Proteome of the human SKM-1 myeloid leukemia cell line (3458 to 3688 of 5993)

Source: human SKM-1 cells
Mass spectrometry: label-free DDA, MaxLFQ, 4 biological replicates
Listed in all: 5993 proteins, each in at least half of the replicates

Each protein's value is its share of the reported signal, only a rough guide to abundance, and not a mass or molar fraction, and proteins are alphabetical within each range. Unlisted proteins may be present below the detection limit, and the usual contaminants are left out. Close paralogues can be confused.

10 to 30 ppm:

| symbol | protein |
| --- | --- |
| ACAP1 | Arf-GAP with coiled-coil, ANK repeat and PH domain-containing protein 1 |
| ACOT11 | Acyl-coenzyme A thioesterase 11 |
| ALG8 | Dolichyl pyrophosphate Glc1Man9GlcNAc2 alpha-1,3-glucosyltransferase |
| ANAPC2 | Anaphase-promoting complex subunit 2 |
| ANAPC7 | Anaphase-promoting complex subunit 7 |
| APAF1 | Apoptotic protease-activating factor 1 |
| APTX | Aprataxin |
| ARHGEF10 | Rho guanine nucleotide exchange factor 10 |
| ARID2 | AT-rich interactive domain-containing protein 2 |
| ASRGL1 | Isoaspartyl peptidase/L-asparaginase |
| ATPAF2 | ATP synthase mitochondrial F1 complex assembly factor 2 |
| AURKA | Aurora kinase A |
| BACC1 | BPTF-associated chromatin complex component 1 |
| BCAP29 | B-cell receptor-associated protein 29 |
| BCS1L | Mitochondrial chaperone BCS1 |
| BORCS7 | BLOC-1-related complex subunit 7 |
| C8orf82 | UPF0598 protein C8orf82 |
| CA8 | Carbonic anhydrase-related protein |
| CACNA2D1 | Voltage-dependent calcium channel subunit alpha-2/delta-1 |
| CASP4 | Caspase-4 |
| CCDC25 | Coiled-coil domain-containing protein 25 |
| CCNB1 | G2/mitotic-specific cyclin-B1 |
| CD2BP2 | CD2 antigen cytoplasmic tail-binding protein 2 |
| CD36 | Platelet glycoprotein 4 |
| CDC16 | Cell division cycle protein 16 homolog |
| CDK13 | Cyclin-dependent kinase 13 |
| CENPC | Centromere protein C |
| CERS6 | Ceramide synthase 6 |
| CHMP5 | Charged multivesicular body protein 5 |
| CIAO2A | Cytosolic iron-sulfur assembly component 2A |
| CNOT10 | CCR4-NOT transcription complex subunit 10 |
| CNOT3 | CCR4-NOT transcription complex subunit 3 |
| CNOT4 | CCR4-NOT transcription complex subunit 4 |
| COG4 | Conserved oligomeric Golgi complex subunit 4 |
| COMMD10 | COMM domain-containing protein 10 |
| COX7A2L | Cytochrome c oxidase subunit 7A2-like, mitochondrial |
| CRELD2 | Protein disulfide isomerase CRELD2 |
| CRLF3 | Cytokine receptor-like factor 3 |
| CYBC1 | Cytochrome b-245 chaperone 1 |
| CYRIA | CYFIP-related Rac1 interactor A |
| CYTH1 | Cytohesin-1 |
| DAGLB | Diacylglycerol lipase-beta |
| DDX28 | Probable ATP-dependent RNA helicase DDX28 |
| DDX3Y | ATP-dependent RNA helicase DDX3Y |
| DDX51 | ATP-dependent RNA helicase DDX51 |
| DENND4B | DENN domain-containing protein 4B |
| DGAT1 | Diacylglycerol O-acyltransferase 1 |
| DHRS7B | Dehydrogenase/reductase SDR family member 7B |
| DLGAP4 | Disks large-associated protein 4 |
| DMAC1 | Distal membrane-arm assembly complex protein 1 |
| DNAJC17 | DnaJ homolog subfamily C member 17 |
| DPH5 | Diphthine methyl ester synthase |
| E9PSI1 | Transmembrane 9 superfamily member |
| ECE2 | Endothelin-converting enzyme 2 |
| EDEM3 | ER degradation-enhancing alpha-mannosidase-like protein 3 |
| EED | Polycomb protein EED |
| EHMT2 | Histone-lysine N-methyltransferase EHMT2 |
| ERI1 | 3'-5' exoribonuclease 1 |
| FBXO22 | F-box only protein 22 |
| FN3KRP | Ketosamine-3-kinase |
| FNTB | Protein farnesyltransferase subunit beta |
| FOXK2 | Forkhead box protein K2 |
| GABPB1 | GA-binding protein subunit beta-1 |
| GALK2 | N-acetylgalactosamine kinase |
| GALM | Galactose mutarotase |
| GAMT | Guanidinoacetate N-methyltransferase |
| GCC2 | GRIP and coiled-coil domain-containing protein 2 |
| GGT1 | Glutathione hydrolase 1 proenzyme |
| GINS4 | DNA replication complex GINS protein SLD5 |
| GLRX5 | Glutaredoxin-related protein 5, mitochondrial |
| GNE | Bifunctional UDP-N-acetylglucosamine 2-epimerase/N-acetylmannosamine kinase |
| GOPC | Golgi-associated PDZ and coiled-coil motif-containing protein |
| GPAT3 | Glycerol-3-phosphate acyltransferase 3 |
| GRB10 | Growth factor receptor-bound protein 10 |
| GRK6 | G protein-coupled receptor kinase 6 |
| GTF2E1 | General transcription factor IIE subunit 1 |
| HAUS7 | HAUS augmin-like complex subunit 7 |
| HDAC4 | Histone deacetylase 4 |
| HDAC6 | Protein deacetylase HDAC6 |
| HIKESHI | Protein Hikeshi |
| HIP1 | Huntingtin-interacting protein 1 |
| HMGCL | Hydroxymethylglutaryl-CoA lyase, mitochondrial |
| HOMER3 | Homer protein homolog 3 |
| HS2ST1 | Heparan sulfate 2-O-sulfotransferase 1 |
| HSPBP1 | Hsp70-binding protein 1 |
| HTATIP2 | Protein HTATIP2 |
| HTRA2 | Serine protease HTRA2, mitochondrial |
| IFI35 | Interferon-induced 35 kDa protein |
| IKBIP | Inhibitor of nuclear factor kappa-B kinase-interacting protein |
| IMPA2 | Inositol monophosphatase 2 |
| INTS6 | Integrator complex subunit 6 |
| INTS9 | Integrator complex subunit 9 |
| IPO8 | Importin-8 |
| IRAG2 | Inositol 1,4,5-triphosphate receptor associated 2 |
| IRAK3 | Interleukin-1 receptor-associated kinase 3 |
| IRS2 | Insulin receptor substrate 2 |
| ISOC2 | Isochorismatase domain-containing protein 2 |
| JAGN1 | Protein jagunal homolog 1 |
| JMJD6 | Bifunctional arginine demethylase and lysyl-hydroxylase JMJD6 |
| KIF20A | Kinesin-like protein KIF20A |
| KIF20B | Kinesin-like protein KIF20B |
| KMT2A | Histone-lysine N-methyltransferase 2A |
| KNTC1 | Kinetochore-associated protein 1 |
| KRAS | GTPase KRas |
| KTI12 | Protein KTI12 homolog |
| LANCL2 | LanC-like protein 2 |
| LEMD3 | Inner nuclear membrane protein Man1 |
| LIMD1 | LIM domain-containing protein 1 |
| LSM14B | Protein LSM14 homolog B |
| LYRM7 | Complex III assembly factor LYRM7 |
| LZIC | Protein LZIC |
| MAFG | Transcription factor MafG |
| MAP3K20 | Mitogen-activated protein kinase kinase kinase 20 |
| MARCKSL1 | MARCKS-related protein |
| MATK | Megakaryocyte-associated tyrosine-protein kinase |
| MAVS | Mitochondrial antiviral-signaling protein |
| MBD2 | Methyl-CpG-binding domain protein 2 |
| MED23 | Mediator of RNA polymerase II transcription subunit 23 |
| METTL1 | tRNA (guanine-N(7)-)-methyltransferase |
| METTL26 | Methyltransferase-like 26 |
| MGAM | Maltase-glucoamylase |
| MICU1 | Calcium uptake protein 1, mitochondrial |
| MPHOSPH6 | M-phase phosphoprotein 6 |
| MPI | Mannose-6-phosphate isomerase |
| MPRIP | Myosin phosphatase Rho-interacting protein |
| MRM1 | rRNA methyltransferase 1, mitochondrial |
| MRPL16 | Large ribosomal subunit protein uL16m |
| MRPL28 | Large ribosomal subunit protein bL28m |
| MT-CO1 | Cytochrome c oxidase subunit 1 |
| MT-CO3 | Cytochrome c oxidase subunit 3 |
| MTCL2 | Microtubule cross-linking factor 2 |
| MYO1B | Unconventional myosin-Ib |
| MYO1E | Unconventional myosin-Ie |
| NCBP3 | Nuclear cap-binding protein subunit 3 |
| NCEH1 | Neutral cholesterol ester hydrolase 1 |
| NCOR2 | Nuclear receptor corepressor 2 |
| NCS1 | Neuronal calcium sensor 1 |
| NDUFA12 | NADH dehydrogenase [ubiquinone] 1 alpha subcomplex subunit 12 |
| NDUFB1 | NADH dehydrogenase [ubiquinone] 1 beta subcomplex subunit 1 |
| NDUFB4 | NADH dehydrogenase [ubiquinone] 1 beta subcomplex subunit 4 |
| NECAP2 | Adaptin ear-binding coat-associated protein 2 |
| NOM1 | Nucleolar MIF4G domain-containing protein 1 |
| NOP53 | Ribosome biogenesis protein NOP53 |
| NTMT1 | N-terminal Xaa-Pro-Lys N-methyltransferase 1 |
| NUCB1 | Nucleobindin-1 |
| NUDT16 | U8 snoRNA-decapping enzyme |
| OSBPL1A | Oxysterol-binding protein-related protein 1 |
| OSBPL9 | Oxysterol-binding protein-related protein 9 |
| OTULINL | Inactive ubiquitin thioesterase OTULINL |
| PACSIN3 | Protein kinase C and casein kinase substrate in neurons protein 3 |
| PARVB | Beta-parvin |
| PATL1 | Protein PAT1 homolog 1 |
| PCBD1 | Pterin-4-alpha-carbinolamine dehydratase |
| PCLAF | PCNA-associated factor |
| PCYOX1 | Prenylcysteine oxidase 1 |
| PHKA2 | Phosphorylase b kinase regulatory subunit alpha, liver isoform |
| PINX1 | PIN2/TERF1-interacting telomerase inhibitor 1 |
| PISD | Phosphatidylserine decarboxylase proenzyme, mitochondrial |
| PNISR | Arginine/serine-rich protein PNISR |
| POLR1D | DNA-directed RNA polymerases I and III subunit RPAC2 |
| POLR2J/POLR2J2/POLR2J3 | DNA-directed RNA polymerase II subunit RPB11-a |
| PPP1R21 | Protein phosphatase 1 regulatory subunit 21 |
| PREPL | Prolyl endopeptidase-like |
| PRKCI | Protein kinase C iota type |
| PRPF39 | Pre-mRNA-processing factor 39 |
| PSD4 | PH and SEC7 domain-containing protein 4 |
| PTEN | Phosphatidylinositol 3,4,5-trisphosphate 3-phosphatase and dual-specificity protein phosphatase PTEN |
| PTMS | Parathymosin |
| QSOX1 | Sulfhydryl oxidase 1 |
| RALGAPB | Ral GTPase-activating protein subunit beta |
| RAP2C | Ras-related protein Rap-2c |
| RBM5 | RNA-binding protein 5 |
| RBM7 | RNA-binding protein 7 |
| RGS14 | Regulator of G-protein signaling 14 |
| RHOF | Rho-related GTP-binding protein RhoF |
| RMND5A | E3 ubiquitin-protein transferase RMND5A |
| RNF213 | E3 ubiquitin-protein ligase RNF213 |
| RPP40 | Ribonuclease P protein subunit p40 |
| RPS6KB1 | Ribosomal protein S6 kinase beta-1 |
| RXRB | Retinoic acid receptor RXR-beta |
| SAP130 | Histone deacetylase complex subunit SAP130 |
| SAP30BP | SAP30-binding protein |
| SBNO1 | Protein strawberry notch homolog 1 |
| SCML2 | Sex comb on midleg-like protein 2 |
| SDF2 | Stromal cell-derived factor 2 |
| SDF4 | 45 kDa calcium-binding protein |
| SDHC | Succinate dehydrogenase cytochrome b560 subunit, mitochondrial |
| SELENOF | Selenoprotein F |
| SIRT5 | NAD-dependent protein deacylase sirtuin-5, mitochondrial |
| SLC25A15 | Mitochondrial ornithine transporter 1 |
| SLC2A1 | Solute carrier family 2, facilitated glucose transporter member 1 |
| SLC38A5 | Sodium-coupled neutral amino acid transporter 5 |
| SLU7 | Pre-mRNA-splicing factor SLU7 |
| SMN1 | Survival motor neuron protein |
| SPAG5 | Sperm-associated antigen 5 |
| SRBD1 | S1 RNA-binding domain-containing protein 1 |
| SRGN | Serglycin |
| STAT6 | Signal transducer and activator of transcription 6 |
| SUGP1 | SURP and G-patch domain-containing protein 1 |
| SYF2 | Pre-mRNA-splicing factor SYF2 |
| SZRD1 | SUZ RNA-binding domain-containing |
| TAF4 | Transcription initiation factor TFIID subunit 4 |
| TAF6L | TAF6-like RNA polymerase II p300/CBP-associated factor-associated factor 65 kDa subunit 6L |
| TCF25 | Ribosome quality control complex subunit TCF25 |
| THEM6 | Protein THEM6 |
| TIMM23/TIMM23B | Mitochondrial import inner membrane translocase subunit Tim23 |
| TMED4 | Transmembrane emp24 domain-containing protein 4 |
| TMEM165 | Putative divalent cation/proton antiporter TMEM165 |
| TMF1 | TATA element modulatory factor |
| TOE1 | Target of EGR1 protein 1 |
| TOMM7 | Mitochondrial import receptor subunit TOM7 homolog |
| TOR1A | Torsin-1A |
| TOR1B | Torsin-1B |
| TOR4A | Torsin-4A |
| TP53I11 | Tumor protein p53-inducible protein 11 |
| TRABD | TraB domain-containing protein |
| TRAPPC12 | Trafficking protein particle complex subunit 12 |
| TTC9C | Tetratricopeptide repeat protein 9C |
| UBE2G1 | Ubiquitin-conjugating enzyme E2 G1 |
| UBE2G2 | Ubiquitin-conjugating enzyme E2 G2 |
| UBE3C | Ubiquitin-protein ligase E3C |
| UBXN4 | UBX domain-containing protein 4 |
| USP25 | Ubiquitin carboxyl-terminal hydrolase 25 |
| UTP11 | Probable U3 small nucleolar RNA-associated protein 11 |
| UTP23 | rRNA-processing protein UTP23 homolog |
| VPS8 | Vacuolar protein sorting-associated protein 8 homolog |
| YTHDC2 | 3'-5' RNA helicase YTHDC2 |
| ZFP91 | E3 ubiquitin-protein ligase ZFP91 |
| ZMAT2 | Zinc finger matrin-type protein 2 |
| ZMIZ1 | Zinc finger MIZ domain-containing protein 1 |
| ZNG1B | Zinc-regulated GTPase metalloprotein activator 1B |